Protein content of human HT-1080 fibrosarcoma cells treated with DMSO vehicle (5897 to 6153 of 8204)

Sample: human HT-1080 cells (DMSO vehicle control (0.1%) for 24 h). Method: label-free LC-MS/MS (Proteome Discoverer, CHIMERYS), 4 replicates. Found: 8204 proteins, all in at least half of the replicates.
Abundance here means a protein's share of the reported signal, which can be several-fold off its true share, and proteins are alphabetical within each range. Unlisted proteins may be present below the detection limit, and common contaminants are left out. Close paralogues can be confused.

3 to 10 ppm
Gene,Protein name
ABCC2,ATP-binding cassette sub-family C member 2
ABL2,Tyrosine-protein kinase ABL2
ACTL6B,Actin-like protein 6B
ADGRG1,Adhesion G-protein coupled receptor G1
ALAS1,"5-aminolevulinate synthase, non-specific, mitochondrial"
ALKBH1,Nucleic acid dioxygenase ALKBH1
ANK2,Ankyrin-2
ANKRD40,Ankyrin repeat domain-containing protein 40
APAF1,Apoptotic protease-activating factor 1
APOBEC3F,DNA dC->dU-editing enzyme APOBEC-3F
APOL1,Apolipoprotein L1
ARFGEF3,Brefeldin A-inhibited guanine nucleotide-exchange protein 3
ARHGAP11A,Rho GTPase-activating protein 11A
ARHGAP31,Rho GTPase-activating protein 31
ARL6,ADP-ribosylation factor-like protein 6
ARMCX2,Armadillo repeat-containing X-linked protein 2
ATF6B,Cyclic AMP-dependent transcription factor ATF-6 beta
ATG12,Ubiquitin-like protein ATG12
BACC1,BPTF-associated chromatin complex component 1
BAG4,BAG family molecular chaperone regulator 4
BET1L,BET1-like protein
BICD1,Protein bicaudal D homolog 1
BLTP3A,Bridge-like lipid transfer protein family member 3A
BRCA1,Breast cancer type 1 susceptibility protein
BRMS1,Breast cancer metastasis-suppressor 1
C1orf52,UPF0690 protein C1orf52
C4BPA,C4b-binding protein alpha chain
C5orf22,UPF0489 protein C5orf22
CALHM5,Calcium homeostasis modulator protein 5
CAPN15,Calpain-15
CCDC127,Coiled-coil domain-containing protein 127
CCDC85C,Coiled-coil domain-containing protein 85C
CCDC97,Coiled-coil domain-containing protein 97
CCNC,Cyclin-C
CCND1,G1/S-specific cyclin-D1
CD33,Myeloid cell surface antigen CD33
CD99L2,CD99 antigen-like protein 2
CELSR3,Cadherin EGF LAG seven-pass G-type receptor 3
CENPN,Centromere protein N
CEP164,Centrosomal protein of 164 kDa
CHMP1B,Charged multivesicular body protein 1b
CHPT1,Cholinephosphotransferase 1
CHRAC1,Chromatin accessibility complex protein 1
CHTF8,Chromosome transmission fidelity protein 8 homolog
CHURC1,Protein Churchill
CIR1,Corepressor interacting with RBPJ 1
CLGN,Calmegin
CLMP,CXADR-like membrane protein
CLSTN1,Calsyntenin-1
CNNM3,Metal transporter CNNM3
CREB5,Cyclic AMP-responsive element-binding protein 5
CRIPT,Cysteine-rich PDZ-binding protein
CXADR,Coxsackievirus and adenovirus receptor
CYBC1,Cytochrome b-245 chaperone 1
DCAF11,DDB1- and CUL4-associated factor 11
DCAF16,DDB1- and CUL4-associated factor 16
DCP2,m7GpppN-mRNA hydrolase
DDA1,DET1- and DDB1-associated protein 1
DEF6,Differentially expressed in FDCP 6 homolog
DENND11,DENN domain-containing protein 11
DENND5B,DENN domain-containing protein 5B
DOCK8,Dedicator of cytokinesis protein 8
DOLK,Dolichol kinase
DPEP1,Dipeptidase 1
DPP4,Dipeptidyl peptidase 4
EDEM2,ER degradation-enhancing alpha-mannosidase-like protein 2
EIF4ENIF1,Eukaryotic translation initiation factor 4E transporter
ELF1,ETS-related transcription factor Elf-1
ELFN2,Protein phosphatase 1 regulatory subunit 29
ELK3,ETS domain-containing protein Elk-3
EME1,Structure-specific endonuclease subunit EME1
ERO1B,ERO1-like protein beta
EXOG,"Nuclease EXOG, mitochondrial"
FAM169A,Soluble lamin-associated protein of 75 kDa
FAM20C,Extracellular serine/threonine protein kinase FAM20C
FAM219A,Protein FAM219A
FBXL4,F-box/LRR-repeat protein 4
FBXL6,F-box/LRR-repeat protein 6
FBXW8,F-box/WD repeat-containing protein 8
FHIP1B,FHF complex subunit HOOK-interacting protein 1B
FLYWCH1,FLYWCH-type zinc finger-containing protein 1
GAS2,Growth arrest-specific protein 2
GCAT,"2-amino-3-ketobutyrate coenzyme A ligase, mitochondrial"
GEMIN8,Gem-associated protein 8
GFER,FAD-linked sulfhydryl oxidase ALR
GMEB2,Glucocorticoid modulatory element-binding protein 2
GNA12,Guanine nucleotide-binding protein subunit alpha-12
GNPTAB,N-acetylglucosamine-1-phosphotransferase subunits alpha/beta
GOSR2,Golgi SNAP receptor complex member 2
GPATCH2,G patch domain-containing protein 2
GPR180,Integral membrane protein GPR180
GTF2H2,General transcription factor IIH subunit 2
GTPBP2,GTP-binding protein 2
HAUS2,HAUS augmin-like complex subunit 2
HDDC2,5'-deoxynucleotidase HDDC2
HDHD2,Haloacid dehalogenase-like hydrolase domain-containing protein 2
HLA-E,"HLA class I histocompatibility antigen, alpha chain E"
ICAM1,Intercellular adhesion molecule 1
IFRD1,Interferon-related developmental regulator 1
IMMP2L,Mitochondrial inner membrane protease subunit 2
INO80C,INO80 complex subunit C
IRF3,Interferon regulatory factor 3
ISG15,Ubiquitin-like protein ISG15
ITGB2,Integrin beta-2
ITGB3,Integrin beta-3
ITGBL1,Integrin beta-like protein 1
JUND,Transcription factor JunD
KAT14,Cysteine-rich protein 2-binding protein
KCTD18,BTB/POZ domain-containing protein KCTD18
KIF18A,Kinesin-like protein KIF18A
KIF1A,Kinesin-like protein KIF1A
KIF3B,Kinesin-like protein KIF3B
KIFC3,Kinesin-like protein KIFC3
KLHL12,Kelch-like protein 12
KLHL5,Kelch-like protein 5
LDLRAP1,Low density lipoprotein receptor adapter protein 1
LETMD1,LETM1 domain-containing protein 1
LIAS,"Lipoyl synthase, mitochondrial"
LIN28B,Protein lin-28 homolog B
LSR,Lipolysis-stimulated lipoprotein receptor
LTBP1,Latent-transforming growth factor beta-binding protein 1
MACROH2A2,Core histone macro-H2A.2
MAGEA12,Melanoma-associated antigen 12
MAP2K7,Dual specificity mitogen-activated protein kinase kinase 7
MARCHF6,E3 ubiquitin-protein ligase MARCHF6
MAST2,Microtubule-associated serine/threonine-protein kinase 2
MCRIP1,Mapk-regulated corepressor-interacting protein 1
MED7,Mediator of RNA polymerase II transcription subunit 7
MED8,Mediator of RNA polymerase II transcription subunit 8
MFGE8,Lactadherin
MIS12,Protein MIS12 homolog
MRPL35,Large ribosomal subunit protein bL35m
MRTFB,Myocardin-related transcription factor B
MSL3,MSL complex subunit 3
MT-ND1,NADH-ubiquinone oxidoreductase chain 1
MTF2,Metal-response element-binding transcription factor 2
MYSM1,Deubiquitinase MYSM1
NAV3,Neuron navigator 3
NAXD,ATP-dependent (S)-NAD(P)H-hydrate dehydratase
NEK6,Serine/threonine-protein kinase Nek6
NFE2L3,Nuclear factor erythroid 2-related factor 3
NOTCH1,Neurogenic locus notch homolog protein 1
NR2C2AP,Nuclear receptor 2C2-associated protein
NSMCE2,E3 SUMO-protein ligase NSE2
NSUN6,tRNA (cytosine(72)-C(5))-methyltransferase NSUN6
NUDT19,Acyl-coenzyme A diphosphatase NUDT19
OIP5,Protein Mis18-beta
OTUD5,OTU domain-containing protein 5
P4HTM,Transmembrane prolyl 4-hydroxylase
PACC1,Proton-activated chloride channel
PANK2,"Pantothenate kinase 2, mitochondrial"
PDE10A,"cAMP and cAMP-inhibited cGMP 3',5'-cyclic phosphodiesterase 10A"
PDP2,"[Pyruvate dehydrogenase [acetyl-transferring]]-phosphatase 2, mitochondrial"
PGK2,Phosphoglycerate kinase 2
PIAS1,E3 SUMO-protein ligase PIAS1
PIGB,"GPI alpha-1,2-mannosyltransferase 3"
PIGW,Glucosaminyl-phosphatidylinositol-acyltransferase PIGW
PIK3R1,Phosphatidylinositol 3-kinase regulatory subunit alpha
PIP5K1A,Phosphatidylinositol 4-phosphate 5-kinase type-1 alpha
PLCL2,Inactive phospholipase C-like protein 2
PLEKHO2,Pleckstrin homology domain-containing family O member 2
PMF1,Polyamine-modulated factor 1
PMM1,Phosphomannomutase 1
POLB,DNA polymerase beta
POLR2J,DNA-directed RNA polymerase II subunit RPB11-a
POP4,Ribonuclease P protein subunit p29
POP5,Ribonuclease P/MRP protein subunit POP5
POU2F1,"POU domain, class 2, transcription factor 1"
PRMT7,Protein arginine N-methyltransferase 7
PRODH2,Hydroxyproline dehydrogenase
PSMG4,Proteasome assembly chaperone 4
PTCD2,"Pentatricopeptide repeat-containing protein 2, mitochondrial"
PTPN6,Tyrosine-protein phosphatase non-receptor type 6
RAB30,Ras-related protein Rab-30
RAB42,Ras-related protein Rab-42
RABEPK,Rab9 effector protein with kelch motifs
RAD51,DNA repair protein RAD51 homolog 1
RAD52,DNA repair protein RAD52 homolog
RBPMS,RNA-binding protein with multiple splicing
RHPN2,Rhophilin-2
RIC1,Guanine nucleotide exchange factor subunit RIC1
RILPL1,RILP-like protein 1
RMDN2,Regulator of microtubule dynamics protein 2
RNF220,E3 ubiquitin-protein ligase RNF220
RNPC3,RNA-binding region-containing protein 3
RPUSD4,"Pseudouridylate synthase RPUSD4, mitochondrial"
RTL8C,Retrotransposon Gag-like protein 8C
RUFY2,RUN and FYVE domain-containing protein 2
SAP30,Histone deacetylase complex subunit SAP30
SCOC,Short coiled-coil protein
SDE2,Splicing regulator SDE2
SDSL,Serine dehydratase-like
SECISBP2L,Selenocysteine insertion sequence-binding protein 2-like
SELENON,Selenoprotein N
SEMA4D,Semaphorin-4D
SEMA6B,Semaphorin-6B
SENP6,Sentrin-specific protease 6
SGF29,SAGA-associated factor 29
SGMS1,Phosphatidylcholine:ceramide cholinephosphotransferase 1
SHKBP1,SH3KBP1-binding protein 1
SIK3,Serine/threonine-protein kinase SIK3
SIRT3,"NAD-dependent protein deacetylase sirtuin-3, mitochondrial"
SKA1,SKA complex subunit 1
SLC25A46,Mitochondrial outer membrane protein SLC25A46
SLC2A9,"Solute carrier family 2, facilitated glucose transporter member 9"
SLFN11,Schlafen family member 11
SMIM26,Small integral membrane protein 26
SMYD2,N-lysine methyltransferase SMYD2
SMYD3,Histone-lysine N-methyltransferase SMYD3
SNAPC3,snRNA-activating protein complex subunit 3
SPG11,Spatacsin
SRA1,Steroid receptor RNA activator 1
SSH3,Protein phosphatase Slingshot homolog 3
STBD1,Starch-binding domain-containing protein 1
STK25,Serine/threonine-protein kinase 25
STX3,Syntaxin-3
STXBP6,Syntaxin-binding protein 6
SYDE1,Rho GTPase-activating protein SYDE1
SZRD1,SUZ RNA-binding domain-containing
TAB3,TGF-beta-activated kinase 1 and MAP3K7-binding protein 3
TADA2B,Transcriptional adapter 2-beta
TAF1C,TATA box-binding protein-associated factor RNA polymerase I subunit C
TAF3,Transcription initiation factor TFIID subunit 3
TEX30,Testis-expressed protein 30
TFAP4,Transcription factor AP-4
THYN1,Thymocyte nuclear protein 1
TIMM10B,Mitochondrial import inner membrane translocase subunit Tim10 B
TMEM131L,Transmembrane protein 131-like
TMEM161B,Transmembrane protein 161B
TMEM222,Transmembrane protein 222
TMEM62,Transmembrane protein 62
TRDMT1,tRNA (cytosine(38)-C(5))-methyltransferase
TRIM15,E3 ubiquitin-protein ligase TRIM15
TRMT11,tRNA (guanine(10)-N(2))-methyltransferase TRMT11
TSPAN6,Tetraspanin-6
TSPYL1,Testis-specific Y-encoded-like protein 1
TTC21B,Tetratricopeptide repeat protein 21B
TYSND1,Peroxisomal leader peptide-processing protease
UBAP1,Ubiquitin-associated protein 1
UBE2J2,Ubiquitin-conjugating enzyme E2 J2
UQCC4,Ubiquinol-cytochrome c reductase complex assembly factor 4
USP1,Ubiquitin carboxyl-terminal hydrolase 1
USP12,Ubiquitin carboxyl-terminal hydrolase 12
UVRAG,UV radiation resistance-associated gene protein
VPS13B,Intermembrane lipid transfer protein VPS13B
WASH2P,WAS protein family homolog 2
WDR59,GATOR2 complex protein WDR59
WDR5B,WD repeat-containing protein 5B
WNK4,Serine/threonine-protein kinase WNK4
YJU2B,Probable splicing factor YJU2B
ZBED1,E3 SUMO-protein ligase ZBED1
ZFAND6,AN1-type zinc finger protein 6
ZFHX3,Zinc finger homeobox protein 3
ZFP64,Zinc finger protein 64
ZMAT2,Zinc finger matrin-type protein 2
ZNF451,E3 SUMO-protein ligase ZNF451
ZWINT,Outer kinetochore KNL1 complex subunit ZWINT